Polar metabolites in the heart of wild-type mice at a symptomatic age (reversed-phase, positive ion mode)

Hearts from wild-type littermates of Chchd10 S59L/+ knock-in mice were collected at the symptomatic stage and flash frozen. Extracts were analysed by targeted reversed-phase LC-MS in positive ion mode, and compounds were identified against a library of authentic standards by retention time, exact mass and isotope pattern.

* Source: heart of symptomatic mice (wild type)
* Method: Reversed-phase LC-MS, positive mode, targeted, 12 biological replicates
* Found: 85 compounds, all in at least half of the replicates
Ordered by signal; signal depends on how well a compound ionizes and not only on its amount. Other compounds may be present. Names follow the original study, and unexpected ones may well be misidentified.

| rank | metabolite |
| --- | --- |
| 1 | Creatine |
| 2 | Nicotinamide |
| 3 | Glutamine |
| 4 | Carnitine |
| 5 | AMP |
| 6 | Taurine or 2-Deoxyglucose |
| 7 | Glutamic acid |
| 8 | Hypoxanthine |
| 9 | Phenylalanine |
| 10 | Proline |
| 11 | Phosphocholine |
| 12 | Arginine |
| 13 | Creatinine |
| 14 | IMP |
| 15 | Aspartic acid |
| 16 | Tyrosine |
| 17 | Glycerophosphocholine |
| 18 | Inosine |
| 19 | Pantothenic acid |
| 20 | Glycerol 3-phosphate |
| 21 | Xanthine |
| 22 | Adenosine 3',5'-diphosphate |
| 23 | Glucose 1-phosphate |
| 24 | Lysine |
| 25 | Threonine |
| 26 | Uracil |
| 27 | GMP |
| 28 | Deoxycarnitine |
| 29 | Cytosine |
| 30 | Tryptophan |
| 31 | Serine |
| 32 | Histidine |
| 33 | N6,N6,N6-Trimethyllysine |
| 34 | NAD+ |
| 35 | Adenine |
| 36 | Citrulline |
| 37 | Phosphocreatine |
| 38 | MG 18:1 |
| 39 | Glycine |
| 40 | Methionine |
| 41 | Guanosine |
| 42 | Asparagine |
| 43 | CAR 12:0 |
| 44 | Epinephrine |
| 45 | Trigonelline |
| 46 | UMP |
| 47 | N-Acetylaspartic acid |
| 48 | Phosphoethanolamine |
| 49 | 3-Methylhistidine |
| 50 | Xanthurenic acid |
| 51 | N-Acetyl-4-O-acetylneuraminic acid |
| 52 | Nicotinamide mononucleotide |
| 53 | Histamine |
| 54 | 2-Aminoadipic acid |
| 55 | Pipecolic acid |
| 56 | Uridine |
| 57 | Dihydroorotic acid |
| 58 | Hydroxyproline |
| 59 | 4-Hydroxyphenylpyruvic acid |
| 60 | Glycerol myristate |
| 61 | Leukotriene B4 |
| 62 | Guanidinoacetic acid |
| 63 | 5-Hydroxylysine |
| 64 | Urocanic acid |
| 65 | GABA |
| 66 | CDP-choline |
| 67 | S-Adenosylmethionine |
| 68 | 5,6-Dihydrouracil |
| 69 | Allantoin |
| 70 | Ophthalmic acid |
| 71 | Thymine |
| 72 | Ornithine |
| 73 | 3-Methylhistamine |
| 74 | 5'-Methylthioadenosine |
| 75 | 12-Hydroxydodecanoic acid |
| 76 | 4-Guanidinobutanoic acid |
| 77 | Carnosine |
| 78 | Hippuric acid |
| 79 | Spermidine |
| 80 | Guanine |
| 81 | Riboflavin |
| 82 | Choline |
| 83 | N-Acetylglutamic acid |
| 84 | Anserine |
| 85 | Sphinganine |

Creatine dominates the list, followed by nicotinamide, glutamine, carnitine and AMP, which reflects the heart's high-energy phosphate and carnitine pools. Because the tissue contains blood, part of the signal comes from circulating metabolites.